**TOM20 versus CPT1A proximity labelling by endogenous miniTurbo BioID in human HCT116 colon cancer cells**

HCT116 colorectal carcinoma cells were gene-edited so that the biotin ligase miniTurbo was fused to the C-terminus of endogenous TOM20 or of CPT1A. Both proteins sit in the mitochondrial outer membrane. TOM20 is the main receptor of the TOM import complex that brings nuclear-encoded precursors into mitochondria, while CPT1A is an outer-membrane enzyme of fatty-acid uptake and serves as the comparison bait. After 24 h with added biotin, biotinylated proteins were captured on streptavidin beads and compared between the two baits.

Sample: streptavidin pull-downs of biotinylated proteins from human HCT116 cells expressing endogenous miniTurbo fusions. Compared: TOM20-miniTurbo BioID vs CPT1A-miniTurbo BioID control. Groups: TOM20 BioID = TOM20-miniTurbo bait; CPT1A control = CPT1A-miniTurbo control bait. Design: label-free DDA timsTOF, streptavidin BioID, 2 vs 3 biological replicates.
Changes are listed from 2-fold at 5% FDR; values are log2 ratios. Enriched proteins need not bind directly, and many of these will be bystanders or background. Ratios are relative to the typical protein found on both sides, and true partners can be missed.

Of 634 proteins compared, 148 were enriched.

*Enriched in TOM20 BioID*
NDUFAF4 NADH dehydrogenase [ubiquinone] 1 alpha subcomplex assembly factor 4 — +7.0, 2/2 agree
ME2 NAD-dependent malic enzyme, mitochondrial — +6.0, 2/2 agree
LETM1 Mitochondrial proton/calcium exchanger protein — +5.8, 2/2 agree
PTPMT1 Phosphatidylglycerophosphatase and protein-tyrosine phosphatase 1 — +5.7, 2/2 agree
TIMM44 Mitochondrial import inner membrane translocase subunit TIM44 — +5.6, 2/2 agree
PNPT1 Polyribonucleotide nucleotidyltransferase 1, mitochondrial — +5.3, 2/2 agree
PTCD3 Small ribosomal subunit protein mS39 — +5.1, 2/2 agree
MRPS31 Small ribosomal subunit protein mS31 — +4.8, 2/2 agree
USP30 Ubiquitin carboxyl-terminal hydrolase — +4.7, 2/2 agree
IARS2 Isoleucine--tRNA ligase, mitochondrial — +4.7, 2/2 agree
POLRMT DNA-directed RNA polymerase, mitochondrial — +4.5, 2/2 agree
TOMM22 Mitochondrial import receptor subunit TOM22 homolog — +4.4, 2/2 agree
MRPS27 28S ribosomal protein S27 mitochondrial — +4.4, 2/2 agree
TRMT10C tRNA methyltransferase 10 homolog C — +4.4, 2/2 agree
YME1L1 ATP-dependent zinc metalloprotease YME1L1 — +4.2, 2/2 agree
ATAD3A ATPase family AAA domain-containing protein 3A — +4.1, 2/2 agree
ABHD10 Palmitoyl-protein thioesterase ABHD10, mitochondrial — +4.1, 2/2 agree
GPD2 Glycerol-3-phosphate dehydrogenase, mitochondrial — +4.1, 2/2 agree
PDE12 2' 5'-phosphodiesterase 12 — +4.0, 2/2 agree
TRAK2 Trafficking kinesin-binding protein 2 — +4.0, 2/2 agree
PRORP Mitochondrial ribonuclease P catalytic subunit — +3.5, 2/2 agree
SAV1 Protein salvador homolog 1 — +3.5, 2/2 agree
ALAS1 5-aminolevulinate synthase — +3.4, 2/2 agree
AFG3L2 AFG3 ATPase family gene 3-like 2 (Yeast) isoform CRA_a — +3.3, 2/2 agree
SFXN1 Sideroflexin-1 — +3.3, 2/2 agree
STK3 Serine/threonine-protein kinase 3 — +3.2, 2/2 agree
STOML2 Stomatin-like protein 2, mitochondrial — +3.2, 2/2 agree
TRAP1 Heat shock protein 75 kDa, mitochondrial — +3.2, 2/2 agree
IDH3B Isocitrate dehydrogenase [NAD] subunit beta, mitochondrial — +3.2, 2/2 agree
ATPAF1 ATP synthase mitochondrial F1 complex assembly factor 1 — +3.1, 2/2 agree
EIF4ENIF1 Eukaryotic translation initiation factor 4E nuclear import factor 1 isoform CRA_a — +3.0, 2/2 agree
HSPE1 10 kDa heat shock protein, mitochondrial — +3.0, 2/2 agree
GFM1 Elongation factor G mitochondrial — +3.0, 2/2 agree
MRPS5 Small ribosomal subunit protein uS5m — +2.9, 2/2 agree
PUS1 Pseudouridylate synthase 1 homolog — +2.9, 2/2 agree
AIFM1 Apoptosis-inducing factor 1, mitochondrial — +2.9, 2/2 agree
NDUFS1 Mitochondrial NADH-ubiquinone oxidoreductase 75 kDa subunit — +2.9, 2/2 agree
SSBP1 Single-stranded DNA-binding protein, mitochondrial — +2.9, 2/2 agree
ATP5PD ATP synthase peripheral stalk subunit d, mitochondrial — +2.8, 2/2 agree
B4DFL1 Dihydrolipoyl dehydrogenase — +2.8, 2/2 agree
ETFA Electron transfer flavoprotein subunit alpha, mitochondrial — +2.8, 2/2 agree
CLPX ClpX caseinolytic peptidase X homolog (E. coli) isoform CRA_a — +2.8, 2/2 agree
ATP5F1B ATP synthase F(1) complex subunit beta, mitochondrial — +2.7, 2/2 agree
CPOX Oxygen-dependent coproporphyrinogen-III oxidase, mitochondrial — +2.6, 2/2 agree
HSDL1 Inactive hydroxysteroid dehydrogenase-like protein 1 — +2.6, 2/2 agree
ATP5PB ATP synthase peripheral stalk subunit b, mitochondrial — +2.6, 2/2 agree
SHMT2 Serine hydroxymethyltransferase, mitochondrial — +2.6, 2/2 agree
TOMM40 Mitochondrial import receptor subunit TOM40 homolog — +2.5, 2/2 agree
HSPA9 Stress-70 protein, mitochondrial — +2.5, 2/2 agree
MTARC2 Mitochondrial amidoxime reducing component 2 — +2.5, 2/2 agree
FIGNL1 Fidgetin-like protein 1 — +2.4, 2/2 agree
PIK3C2A Phosphatidylinositol-4-phosphate 3-kinase catalytic subunit type 2 alpha — +2.4, 2/2 agree
ACOT9 Acyl-coenzyme A thioesterase 9, mitochondrial — +2.4, 2/2 agree
FOXRED1 FAD-dependent oxidoreductase domain-containing protein 1 — +2.3, 2/2 agree
SUCLA2 Succinate--CoA ligase — +2.3, 2/2 agree
MED15 Mediator of RNA polymerase II transcription subunit 15 — +2.3, 2/2 agree
PRDX3 Thioredoxin-dependent peroxide reductase, mitochondrial — +2.3, 2/2 agree
ACSL4 Long-chain-fatty-acid--CoA ligase 4 — +2.3, 2/2 agree
HSD17B10 Epididymis secretory sperm binding protein — +2.3, 2/2 agree
PDP1 [Pyruvate dehydrogenase [acetyl-transferring]]-phosphatase 1, mitochondrial — +2.2, 2/2 agree
CEP85 Centrosomal protein of 85 kDa — +2.2, 2/2 agree
SAR1A Small COPII coat GTPase SAR1A — +2.2, 2/2 agree
MTX3 Metaxin-3 — +2.1, 2/2 agree
IGF2BP3 Insulin-like growth factor 2 mRNA-binding protein 3 — +2.0, 2/2 agree
OGA Protein O-GlcNAcase — +2.0, 2/2 agree
MRPS9 Small ribosomal subunit protein uS9m — +2.0, 2/2 agree
PYCR2 Pyrroline-5-carboxylate reductase — +1.9, 2/2 agree
PYCR1 Pyrroline-5-carboxylate reductase 1, mitochondrial — +1.9, 2/2 agree
NDUFA9 NADH dehydrogenase [ubiquinone] 1 alpha subcomplex subunit 9, mitochondrial — +1.9, 2/2 agree
LYPLA2 Acyl-protein thioesterase 2 — +1.9, 2/2 agree
TOMM70 Mitochondrial import receptor subunit TOM70 — +1.9, 2/2 agree
MTHFD2 Bifunctional methylenetetrahydrofolate dehydrogenase/cyclohydrolase, mitochondrial — +1.9, 2/2 agree
SNAP47 Synaptosomal-associated protein 47 — +1.9, 2/2 agree
AGFG1 Arf-GAP domain and FG repeat-containing protein 1 — +1.9, 2/2 agree
TDRKH Tudor and KH domain containing isoform CRA_a — +1.8, 2/2 agree
SLC25A4 Solute carrier family 25 member 4 isoform 1 — +1.8, 2/2 agree
ARFGAP1 ADP-ribosylation factor GTPase-activating protein 1 — +1.8, 2/2 agree
RMDN3 Regulator of microtubule dynamics protein 3 — +1.8, 2/2 agree
CLINT1 Clathrin interactor 1 — +1.8, 2/2 agree
RMDN2 Regulator of microtubule dynamics protein 2 — +1.8, 2/2 agree
TTK Dual specificity protein kinase TTK — +1.8, 2/2 agree
DCP1A mRNA-decapping enzyme 1A — +1.7, 2/2 agree
SCYL2 SCY1-like protein 2 — +1.7, 2/2 agree
BCL2L13 Bcl-2-like protein 13 — +1.7, 2/2 agree
ALDH7A1 Alpha-aminoadipic semialdehyde dehydrogenase — +1.7, 2/2 agree
CS Citrate synthase — +1.7, 2/2 agree
NDUFA10 NADH dehydrogenase [ubiquinone] 1 alpha subcomplex subunit 10 mitochondrial — +1.7, 2/2 agree
STAMBPL1 AMSH-like protease — +1.7, 2/2 agree
MDH2 Malate dehydrogenase — +1.7, 2/2 agree
B2R8G6 Peptidylprolyl isomerase — +1.6, 2/2 agree
SNX5 Sorting nexin-5 — +1.5, 2/2 agree
ARHGAP29 ARHGAP29 — +1.5, 2/2 agree
OCIAD1 OCIA domain containing 1 isoform CRA_a — +1.5, 2/2 agree
ERAL1 GTPase Era, mitochondrial — +1.5, 2/2 agree
DHX30 ATP-dependent RNA helicase DHX30 — +1.5, 2/2 agree
AGO2 Protein argonaute-2 — +1.5, 2/2 agree
ZC3HAV1 Zinc finger CCCH-type antiviral protein 1 — +1.5, 2/2 agree
WDR36 WD repeat-containing protein 36 — +1.5, 2/2 agree
PDXDC1 Pyridoxal-dependent decarboxylase domain-containing protein 1 — +1.5, 2/2 agree
SPATA2 Spermatogenesis-associated protein 2 — +1.5, 2/2 agree
UQCRC1 Cytochrome b-c1 complex subunit 1, mitochondrial — +1.5, 2/2 agree
ACAT1 Acetyl-CoA acetyltransferase, mitochondrial — +1.5, 2/2 agree
YKT6 Synaptobrevin homolog YKT6 — +1.5, 2/2 agree
ATAD1 Outer mitochondrial transmembrane helix translocase — +1.4, 2/2 agree
ALDH18A1 Delta-1-pyrroline-5-carboxylate synthase — +1.4, 2/2 agree
GLUD1 Glutamate dehydrogenase 1, mitochondrial — +1.4, 2/2 agree
XRN1 5'-3' exoribonuclease 1 — +1.4, 2/2 agree
OAT Ornithine aminotransferase, mitochondrial — +1.4, 2/2 agree
RIPK1 Receptor (TNFRSF)-interacting serine-threonine kinase 1 isoform CRA_a — +1.4, 2/2 agree
TACC2 Transforming acidic coiled-coil-containing protein 2 — +1.3, 2/2 agree
MAVS Mitochondrial antiviral-signaling protein — +1.3, 2/2 agree
PKN1 Serine/threonine-protein kinase N1 — +1.3, 2/2 agree
PALD1 Paladin — +1.3, 2/2 agree
YARS2 Tyrosine--tRNA ligase, mitochondrial — +1.3, 2/2 agree
SLC25A46 Mitochondrial outer membrane protein SLC25A46 — +1.3, 2/2 agree
PHB2 Prohibitin-2 — +1.3, 2/2 agree
PARP4 Protein mono-ADP-ribosyltransferase PARP4 — +1.3, 2/2 agree
HSPD1 Epididymis secretory sperm binding protein — +1.3, 2/2 agree
DKFZp686M0430 Uncharacterized protein DKFZp686M0430 — +1.3, 2/2 agree
BCAS3 Breast carcinoma amplified sequence 3 — +1.3, 2/2 agree
TNRC6B Trinucleotide repeat-containing gene 6B protein — +1.3, 2/2 agree
B2RE88 cDNA FLJ96465 highly similar to Homo sapiens solute carrier family 25 (mitochondrial carrier — +1.3, 2/2 agree
NPLOC4 Nuclear protein localization 4 homolog (S. cerevisiae) isoform CRA_a — +1.2, 2/2 agree
GRPEL1 GrpE protein homolog 1, mitochondrial — +1.2, 2/2 agree
SNAP29 Synaptosomal-associated protein 29 — +1.2, 2/2 agree
ALDH1B1 Aldehyde dehydrogenase X, mitochondrial — +1.2, 2/2 agree
UBXN4 UBX domain-containing protein 4 — +1.2, 2/2 agree
SYAP1 Synapse-associated protein 1 — +1.2, 2/2 agree
GLO1 Lactoylglutathione lyase — +1.2, 2/2 agree
B3KMV8 cDNA FLJ12766 fis clone NT2RP2001520 highly similar to Calcium-binding mitochondrial carrier protein Aralar1 — +1.2, 2/2 agree
SLC25A12 Electrogenic aspartate/glutamate antiporter SLC25A12, mitochondrial — +1.2, 2/2 agree
HK2 Hexokinase-2 — +1.2, 2/2 agree
UBAP2 Ubiquitin-associated protein 2 — +1.2, 2/2 agree
CTU2 Cytoplasmic tRNA 2-thiolation protein 2 — +1.2, 2/2 agree
SLC25A19 Mitochondrial thiamine pyrophosphate carrier — +1.2, 2/2 agree
ZYX Zyxin — +1.2, 2/2 agree
TANK TANK protein — +1.1, 2/2 agree
SLK STE20-like serine/threonine-protein kinase — +1.1, 2/2 agree
PPP1R13L Protein phosphatase 1 regulatory (Inhibitor) subunit 13 like isoform CRA_a — +1.1, 2/2 agree
LARS2 Leucine--tRNA ligase, mitochondrial — +1.1, 2/2 agree
DNAJC11 DnaJ homolog subfamily C member 11 — +1.1, 2/2 agree
CISD1 CDGSH iron-sulfur domain-containing protein 1 — +1.1, 2/2 agree
TBK1 Serine/threonine-protein kinase TBK1 — +1.1, 2/2 agree
TIMM50 Mitochondrial import inner membrane translocase subunit TIM50 — +1.0, 2/2 agree
TBC1D15 TBC1 domain family member 15 — +1.0, 2/2 agree
USP33 Ubiquitin carboxyl-terminal hydrolase 33 — +1.0, 2/2 agree
RHEB Ras homolog enriched in brain — +1.0, 2/2 agree
RPSA 40S ribosomal protein SA — +1.0, 2/2 agree

The proteins most enriched with the TOM20 bait are mostly inner-membrane and matrix proteins: mitoribosome subunits (PTCD3, MRPS31, MRPS27), mitochondrial transcription and RNA processing enzymes (POLRMT, PNPT1, TRMT10C, PRORP, PDE12), import components (TIMM44, TOMM22) and inner-membrane proteases (YME1L1, AFG3L2). This fits biotinylation of precursors as they pass through the TOM import gate. The values are enrichment of one bait over another, not amounts in the cell, and each bait comes from a single knock-in clone.